Metabolites identified in mouse brown adipose tissue at room temperature

Brown adipose tissue was taken from C57 mice housed at 23 °C for two days, the control condition for a study of acute cold exposure. Brown fat burns fuel to make heat through mitochondrial uncoupling and is densely supplied with blood vessels. Surrounding white fat was trimmed away before polar metabolites were extracted in methanol–acetonitrile–water and identified by liquid chromatography–mass spectrometry.

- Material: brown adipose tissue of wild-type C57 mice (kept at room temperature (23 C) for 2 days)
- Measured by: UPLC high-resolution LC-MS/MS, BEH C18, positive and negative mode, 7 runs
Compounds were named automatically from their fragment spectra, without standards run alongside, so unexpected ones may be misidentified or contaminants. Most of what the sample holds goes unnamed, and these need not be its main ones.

- Arginine: identified in 7 of 7 runs
- Aspartic acid: identified in 7 of 7 runs
- Glutamic acid: identified in 7 of 7 runs
- Histidine: identified in 7 of 7 runs
- Pantothenic acid: identified in 7 of 7 runs
- Taurine: identified in 7 of 7 runs
- Uric acid: identified in 7 of 7 runs
- N-Acetylglutamic acid: identified in 6 of 7 runs
- Glutamine: identified in 5 of 7 runs
- Riboflavin: identified in 5 of 7 runs
- 5'-Methylthioadenosine: identified in 4 of 7 runs
- Ergothioneine: identified in 4 of 7 runs
- Lumichrome: identified in 4 of 7 runs
- Methionine: identified in 4 of 7 runs
- N6-Succinyladenosine: identified in 4 of 7 runs
- Serine: identified in 4 of 7 runs
- Tryptophan: identified in 4 of 7 runs
- Asp-Phe: identified in 3 of 7 runs
- Citric acid: identified in 3 of 7 runs
- IMP: identified in 3 of 7 runs
- Phenylacetylglycine: identified in 3 of 7 runs
- Phenylalanine: identified in 3 of 7 runs
- Tyrosine: identified in 3 of 7 runs
- Choline: identified in 2 of 7 runs
- Phosphocholine: identified in 2 of 7 runs
- Threonine: identified in 2 of 7 runs

Most identifications are amino acids and related compounds such as N-acetylglutamate, taurine and glutamine, along with vitamins and cofactors including pantothenate and riboflavin. Ergothioneine comes only from the diet, and phenylacetylglycine is a glycine conjugate of a gut-microbial product. Because brown fat is so richly vascularized, some of these compounds may come from blood within the tissue.